== Endogenous peptides in Arabidopsis thaliana Col-0 leaves, grouped by source protein ==

Leaves of 6-week-old wild-type Arabidopsis thaliana (Col-0) plants grown under short days were extracted with acidified acetone so that native peptides, not whole proteins, were recovered. The peptides were then purified by cation exchange and C18 cleanup and sequenced without assuming any digesting enzyme. Each peptide is assigned to the protein it came from, so the list shows which proteins give rise to the most free peptide in the leaf.

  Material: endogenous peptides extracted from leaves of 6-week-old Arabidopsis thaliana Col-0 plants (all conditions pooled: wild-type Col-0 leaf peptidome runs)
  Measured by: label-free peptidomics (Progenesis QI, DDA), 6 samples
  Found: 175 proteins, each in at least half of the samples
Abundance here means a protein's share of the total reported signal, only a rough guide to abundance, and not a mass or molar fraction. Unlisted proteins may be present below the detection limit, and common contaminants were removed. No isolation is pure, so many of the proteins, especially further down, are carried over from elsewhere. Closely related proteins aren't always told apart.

  ERD14 – Dehydrin ERD14: 25%
  PSBQ2 – Oxygen-evolving enhancer protein 3-2, chloroplastic: 6%, usual location: plastid and chloroplast
  TKL-2 – Transketolase-2, chloroplastic: 6%, usual location: plastid and chloroplast
  KIN2 – Stress-induced protein KIN2: 4.6%
  RUB1/UBQ8 – Ubiquitin-NEDD8-like protein RUB1: 3%, usual location: cytoplasm and nucleus
  At2g23120 – Expressed protein: 2.8%
  At2g21530 – At2g21530: 2.5%
  RPS24B – Small ribosomal subunit protein eS24y: 2.5%
  atpB/At5g08670 – ATP synthase subunit beta, chloroplastic: 2.3%, usual location: plastid and chloroplast
  PIP1-2 – Aquaporin PIP1-2: 2.2%, usual location: cell membrane
  RTNLB1 – Reticulon-like protein B1: 2.1%, usual location: endoplasmic reticulum and cell membrane
  At1g13930 – Nodulin-related protein 2: 2%
  TUBA5 – Tubulin alpha-5 chain: 1.8%, usual location: cytoplasm and cytoskeleton
  rbcL – Ribulose bisphosphate carboxylase large chain: 1.6%, usual location: plastid and chloroplast
  RPS2C – Small ribosomal subunit protein uS5x: 1.5%
  RPS19A – Small ribosomal subunit protein eS19z: 1.4%
  PGK1 – Phosphoglycerate kinase 1, chloroplastic: 1.3%, usual location: plastid and chloroplast
  ERD10 – Dehydrin family protein: 1.2%
  PSBQ1 – Oxygen-evolving enhancer protein 3-1, chloroplastic: 1%, usual location: plastid and chloroplast
  PSRP5 – Large ribosomal subunit protein cL37: 0.96%, usual location: plastid and chloroplast
  MEE59 – AT4g37300/C7A10_60: 0.96%
  PSAE1 – Photosystem I reaction center subunit IV A, chloroplastic: 0.85%, usual location: plastid and chloroplast
  COR15A – Cold-regulated 15a: 0.81%
  ELF5A-2/ELF5A-3 – Eukaryotic translation initiation factor 5A-2: 0.72%, usual location: cytoplasm and nucleus
  CHLG – Chlorophyll synthase, chloroplastic: 0.65%, usual location: plastid and chloroplast
  PSBY – Photosystem II reaction center proteins PsbY, chloroplastic: 0.65%, usual location: plastid and chloroplast
  PIP2-1 – Aquaporin PIP2-1: 0.64%, usual location: cell membrane
  LHCA3 – Photosystem I chlorophyll a/b-binding protein 3-1, chloroplastic: 0.62%, usual location: plastid and chloroplast
  OEP6 – At3g63160: 0.59%
  COR47 – Dehydrin COR47: 0.53%
  BCA1 – Beta carbonic anhydrase 1, chloroplastic: 0.52%, usual location: plastid and chloroplast
  At2g17240 – Arginine/serine-rich-like splicing factor: 0.52%
  IIL1 – 3-isopropylmalate dehydratase large subunit, chloroplastic: 0.46%, usual location: plastid and chloroplast
  LHCB1.1/LHCB2.2/LHCB3 – Chlorophyll a-b binding protein 2, chloroplastic: 0.42%, usual location: plastid and chloroplast
  EIF4A1 – Eukaryotic translation initiation factor 4A1: 0.41%
  CPN60B1/CPN60B3/CPN60B2 – Chaperonin 60 subunit beta 1, chloroplastic: 0.4%, usual location: plastid and chloroplast
  CYS1 – Cysteine proteinase inhibitor 1: 0.38%
  RPS15D – Small ribosomal subunit protein uS19x: 0.37%, usual location: cytoplasm
  atpA – ATP synthase subunit alpha, chloroplastic: 0.36%, usual location: plastid and chloroplast
  At5g28840 – GDP-mannose 3,5-epimerase: 0.34%
  CCH – Copper transport protein CCH: 0.34%
  CPN60A1 – Chaperonin 60 subunit alpha 1, chloroplastic: 0.33%, usual location: plastid and chloroplast
  RPS11B – Small ribosomal subunit protein uS17y: 0.32%, usual location: cytoplasm
  PSBW – Photosystem II reaction center W protein, chloroplastic: 0.32%, usual location: plastid and chloroplast
  rps5 – Small ribosomal subunit protein uS5c: 0.32%, usual location: plastid and chloroplast
  LEA26 – At2g44060: 0.31%
  At3g61260 – Uncharacterized protein At3g61260: 0.3%, usual location: cell membrane
  SAHH2 – Adenosylhomocysteinase 2: 0.3%
  CAS – Calcium sensing receptor, chloroplastic: 0.29%, usual location: plastid and chloroplast
  SBT1.7 – Subtilisin-like protease SBT1.7: 0.28%, usual location: secreted and cell wall
  CCT4 – T-complex protein 1 subunit delta: 0.27%, usual location: cytoplasm
  PORB – Protochlorophyllide reductase B, chloroplastic: 0.27%, usual location: plastid and chloroplast
  KIN1 – Stress-induced protein KIN1: 0.27%
  PATL1 – Patellin-1: 0.26%, usual location: membrane and cytoplasm
  psaD1/PSAD2 – Photosystem I reaction center subunit II-1, chloroplastic: 0.25%, usual location: plastid and chloroplast
  RPS21B – Small ribosomal subunit protein eS21z: 0.25%
  DRT112 – Plastocyanin major isoform, chloroplastic: 0.23%, usual location: plastid and chloroplast
  PHS2 – Alpha-glucan phosphorylase 2, cytosolic: 0.23%, usual location: cytoplasm
  MQD19.19 – Aluminum induced protein with YGL and LRDR motifs: 0.22%
  RPL28A – Large ribosomal subunit protein eL28z: 0.21%, usual location: cytoplasm and nucleus
  CPN10 – 10 kDa chaperonin, mitochondrial: 0.21%, usual location: mitochondrion
  SBT1.8 – Subtilisin-like protease SBT1.8: 0.21%, usual location: secreted
  PHOT1 – Phototropin-1: 0.2%, usual location: cell membrane and cytoplasm
  FTSH1 – ATP-dependent zinc metalloprotease FTSH 1, chloroplastic: 0.2%, usual location: plastid and chloroplast
  FOLD2 – Bifunctional protein FolD 2: 0.2%
  At3g03150 – At3g03150: 0.2%
  BTF3 – Basic transcription factor 3: 0.19%
  CHLI1 – Magnesium-chelatase subunit ChlI-1, chloroplastic: 0.18%, usual location: plastid and chloroplast
  GSA1 – Glutamate-1-semialdehyde 2,1-aminomutase 1, chloroplastic: 0.18%, usual location: plastid and chloroplast
  A1 – Elongation factor 1-alpha 1: 0.18%, usual location: cytoplasm
  psbL – Photosystem II reaction center protein L: 0.18%, usual location: plastid and chloroplast
  DBP – Remorin: 0.17%
  RCA – Ribulose bisphosphate carboxylase/oxygenase activase, chloroplastic: 0.17%, usual location: plastid and chloroplast
  At1g73230 – Nascent polypeptide-associated complex subunit beta: 0.17%
  STR16 – Thiosulfate sulfurtransferase 16, chloroplastic: 0.17%, usual location: plastid and chloroplast
  CP12-1 – Calvin cycle protein CP12-1, chloroplastic: 0.17%, usual location: plastid and chloroplast
  EIF4A-2 – RNA helicase: 0.16%
  TUFA – Elongation factor Tu, chloroplastic: 0.16%, usual location: plastid and chloroplast
  RPS19C – Small ribosomal subunit protein eS19x: 0.16%
  AKR2A – Ankyrin repeat domain-containing protein 2A: 0.16%, usual location: cytoplasm and nucleus
  At1g56190 – Phosphoglycerate kinase 2, chloroplastic: 0.16%, usual location: plastid and chloroplast
  AMC4 – Metacaspase-4: 0.16%, usual location: cytoplasm and cytosol
  RPS28A – Small ribosomal subunit protein eS28z/eS28y: 0.15%
  RPS20A – Small ribosomal subunit protein uS10z/uS10x: 0.15%
  SPDSYN2 – Spermidine synthase 2: 0.15%
  At1g66530 – Arginine--tRNA ligase, cytoplasmic: 0.14%, usual location: cytoplasm and cytosol
  LHCA2 – Photosystem I chlorophyll a/b-binding protein 2, chloroplastic: 0.14%, usual location: plastid and chloroplast
  RPS10 – Small ribosomal subunit protein uS10c: 0.13%, usual location: plastid and chloroplast
  GAPA1 – Glyceraldehyde-3-phosphate dehydrogenase GAPA1, chloroplastic: 0.13%, usual location: plastid and chloroplast
  At5g02570 – Histone H2B.9: 0.13%, usual location: nucleus and chromosome
  GAPC1/GAPCP2 – Glyceraldehyde-3-phosphate dehydrogenase GAPC1, cytosolic: 0.13%, usual location: cytoplasm and nucleus
  PSBO1/PSBO2 – Oxygen-evolving enhancer protein 1-1, chloroplastic: 0.13%, usual location: plastid and chloroplast
  RPS17B/RPS17D – Small ribosomal subunit protein eS17y: 0.13%
  ATX1 – Copper transport protein ATX1: 0.12%, usual location: cytoplasm and cytosol
  UBC29/UBC31 – Ubiquitin-conjugating enzyme E2 29: 0.12%
  PSBP1 – Oxygen-evolving enhancer protein 2-1, chloroplastic: 0.12%, usual location: plastid and chloroplast
  psbH – Photosystem II reaction center protein H: 0.12%, usual location: plastid and chloroplast
  CP12-2 – Calvin cycle protein CP12-2, chloroplastic: 0.11%, usual location: plastid and chloroplast
  ATPD – ATP synthase subunit delta, chloroplastic: 0.11%, usual location: plastid and chloroplast
  TFCB – Tubulin-folding cofactor B: 0.11%, usual location: cytoplasm
  FTSH5 – ATP-dependent zinc metalloprotease FTSH 5, chloroplastic: 0.11%, usual location: plastid and chloroplast
  CAT3 – Catalase 3: 0.1%
  At3g12345 – FKBP-type peptidyl-prolyl cis-trans isomerase: 0.1%
  ACT7/ACT5 – Actin-7: 0.1%, usual location: cytoplasm and cytoskeleton
  CCT6A/PLC4 – T-complex protein 1 subunit zeta 1: 0.1%, usual location: cytoplasm
  MPO12.160 – A-kinase anchor-like protein: 0.099%
  BOLA1 – Protein BOLA1, chloroplastic: 0.099%, usual location: plastid and chloroplast
  PATL2 – Patellin-2: 0.096%, usual location: membrane and cytoplasm
  RD29A – Low-temperature-induced 78 kDa protein: 0.095%, usual location: cytoplasm
  At2g33845 – Expressed protein: 0.094%
  GLN2 – Glutamine synthetase, chloroplastic/mitochondrial: 0.09%, usual location: plastid and chloroplast
  RPL1 – Large ribosomal subunit protein uL1c: 0.089%, usual location: plastid and chloroplast
  PETs – Polyprotein of EF-Ts, chloroplastic: 0.088%, usual location: plastid and chloroplast
  PCAP1 – Plasma membrane-associated cation-binding protein 1: 0.087%, usual location: cell membrane and cytoplasm
  At1g52740/H2AV – Probable histone H2A variant 3: 0.085%, usual location: nucleus and chromosome
  LPD1/LPD2 – Dihydrolipoyl dehydrogenase 1, mitochondrial: 0.085%, usual location: mitochondrion
  At2g17972 – Expressed protein: 0.082%
  SHM1 – Serine hydroxymethyltransferase 1, mitochondrial: 0.082%, usual location: mitochondrion and cytoplasm
  SHD – Chaperone protein htpG family protein: 0.082%
  HSP81-2 – Heat shock protein 81-2: 0.081%
  THFS – Formate--tetrahydrofolate ligase: 0.081%
  HDS – 4-hydroxy-3-methylbut-2-enyl diphosphate synthase: 0.08%
  DRMH1 – Dormancy-associated protein homolog 1: 0.078%
  PSRP2 – Small ribosomal subunit protein cS22: 0.075%, usual location: plastid and chloroplast
  STIC2 – Nucleoid-associated protein At2g24020, chloroplastic: 0.075%, usual location: plastid and chloroplast
  NAP1:2 – Nucleosome assembly protein 12: 0.072%
  CCP1 – AT2G34560 protein: 0.071%
  emb1027 – Arginyl-tRNA synthetase, class Ic: 0.068%
  RPL19A – Large ribosomal subunit protein eL19x: 0.067%
  RPS3AA – Small ribosomal subunit protein eS1z: 0.067%, usual location: cytoplasm
  MWD9.25 – Spectrin beta chain, brain: 0.066%
  GHS1 – Ribosomal protein S21 family protein: 0.065%
  At5g19510 – Elongation factor 1-beta 2: 0.064%
  HSP70-7 – Heat shock 70 kDa protein 7, chloroplastic: 0.063%, usual location: plastid and chloroplast
  petD – Cytochrome b6-f complex subunit 4: 0.06%, usual location: plastid and chloroplast
  CSP41B – Chloroplast stem-loop binding protein of 41 kDa b, chloroplastic: 0.058%, usual location: plastid and chloroplast
  At3g57580 – F-box protein At3g57580: 0.058%
  CDS1 – Phosphatidate cytidylyltransferase 1: 0.058%, usual location: membrane
  RBCS-1A – Ribulose bisphosphate carboxylase small subunit 1A, chloroplastic: 0.057%, usual location: plastid and chloroplast
  At5g14910 – AT5g14910/F2G14_30: 0.055%
  PIP2B – Plasma membrane intrinsic protein 2: 0.055%
  GAPB – Glyceraldehyde-3-phosphate dehydrogenase GAPB, chloroplastic: 0.055%, usual location: plastid and chloroplast
  ABCI6 – ABC transporter I family member 6, chloroplastic: 0.052%, usual location: plastid and chloroplast
  HIRD11 – Dehydrin HIRD11: 0.052%, usual location: cytoplasm and nucleus
  At2g14880 – SWIB/MDM2 domain superfamily protein: 0.052%
  METK4/SAM2 – S-adenosylmethionine synthase 4: 0.052%, usual location: cytoplasm
  PRP8A – Pre-mRNA-processing-splicing factor 8A: 0.048%, usual location: nucleus
  At4g33625 – Vacuole protein: 0.047%
  At5g03660 – Transcriptional activator (DUF662): 0.044%
  At3g05900 – Neurofilament protein-like protein: 0.043%
  GSL-OH – Probable 2-oxoacid dependent dioxygenase: 0.042%
  CP33 – RNA-binding protein CP33, chloroplastic: 0.04%, usual location: plastid and chloroplast
  RPL31 – Large ribosomal subunit protein bL31c: 0.038%, usual location: plastid and chloroplast
  At1g43690 – At1g43690/F2J6_4: 0.036%
  LHCB5 – Chlorophyll a-b binding protein CP26, chloroplastic: 0.034%, usual location: plastid and chloroplast
  RACK1A/RACK1B – Small ribosomal subunit protein RACK1z: 0.032%, usual location: cytoplasm and nucleus
  RPS20B – Small ribosomal subunit protein uS10y: 0.029%
  VAR2 – FtsH extracellular protease family: 0.029%
  DSS1(I) – Deletion of SUV3 suppressor 1(I): 0.029%
  CYP18-4 – Peptidyl-prolyl cis-trans isomerase CYP18-4: 0.027%, usual location: cytoplasm
  RPL13 – Large ribosomal subunit protein uL13c: 0.025%, usual location: plastid and chloroplast
  RBG5 – Glycine-rich RNA-binding protein 5, mitochondrial: 0.024%, usual location: mitochondrion
  psbJ – Photosystem II reaction center protein J: 0.024%, usual location: plastid and chloroplast
  FBA8/FBA6 – Fructose-bisphosphate aldolase 8, cytosolic: 0.024%, usual location: cytoplasm and cytosol
  GSTF8 – Glutathione S-transferase F8, chloroplastic: 0.022%, usual location: plastid and chloroplast
  RPS17A – Small ribosomal subunit protein eS17z: 0.02%
  PIN1 – Peptidyl-prolyl cis-trans isomerase Pin1: 0.02%
  At3g58610 – Ketol-acid reductoisomerase, chloroplastic: 0.019%, usual location: plastid and chloroplast
  GLOX1 – Aldehyde oxidase GLOX1: 0.019%, usual location: secreted
  PGK3 – Phosphoglycerate kinase 3, cytosolic: 0.017%, usual location: cytoplasm
  At1g11860 – Aminomethyltransferase: 0.014%
  PTAC16 – Protein PLASTID TRANSCRIPTIONALLY ACTIVE 16, chloroplastic: 0.012%, usual location: plastid and chloroplast
  CCT1 – T-complex protein 1 subunit alpha: 0.012%, usual location: cytoplasm
  CAT2 – Catalase-2: 0.01%, usual location: cytoplasm and cytosol
  At3g62140 – NEFA-interacting nuclear protein: 0.01%

Dehydrins and cold- or stress-induced proteins rank high, including ERD14, KIN2, ERD10, COR15A and COR47, next to photosynthetic and ribosomal proteins. Their largely disordered sequences may be readily cut into peptides. Values are each protein's share of the total peptide signal, not absolute amounts. A protein's rank here reflects how much peptide it releases, not how abundant the intact protein is in the leaf.